Title: At5g02560 (Probable histone H2A.4) in Arabidopsis thaliana [Q9LZ46]

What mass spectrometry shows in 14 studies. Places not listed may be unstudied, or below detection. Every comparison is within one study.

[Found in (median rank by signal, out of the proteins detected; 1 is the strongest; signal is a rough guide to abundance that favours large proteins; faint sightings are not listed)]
leaf trichomes; no. 19 of 940 (1 study)
root; no. 500 of 6100 (4 studies, 2 to 2300)
seed; no. 880 of 7800 (1 study)
leaf; no. 1800 of 3700 (3 studies, 620 to 2300)
whole plant; no. 2700 of 4600 (1 study)

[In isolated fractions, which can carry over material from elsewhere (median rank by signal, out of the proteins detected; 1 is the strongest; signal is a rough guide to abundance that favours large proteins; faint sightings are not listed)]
leaf nuclei, nuclear extract; no. 120 of 1600 (1 study)
seed, polysomes; no. 320 of 5300 (1 study)
seed, monosomes; no. 480 of 6300 (1 study)
leaf, cell wall; no. 650 of 2300 (1 study)
inflorescence, nuclei-enriched extract; no. 880 of 3200 (1 study)

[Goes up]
rosette leaves of 7-week-old Arabidopsis thaliana Col-0 plants grown in short days; gnat7 knockout vs wild type: 1.7-fold (n=4)

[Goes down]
seeds of Arabidopsis thaliana accession Cvi-0 vs seeds of Arabidopsis thaliana accession Col-0; Cvi-0 vs Col-0, imbibed seeds, monosomal fraction: 5.4-fold (n=3)

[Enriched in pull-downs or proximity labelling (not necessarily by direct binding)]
biotin-labelled streptavidin pull-downs from transgenic Arabidopsis thaliana seedlings expressing nuclear TurboID-YFP; histone H2B-TurboID pull-down vs nuclear TurboID-YFP control: 17-fold (n=3)

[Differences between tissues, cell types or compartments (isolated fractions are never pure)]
Arabidopsis thaliana; purified trichomes vs trichome-depleted leaf: 11-fold higher (n=4)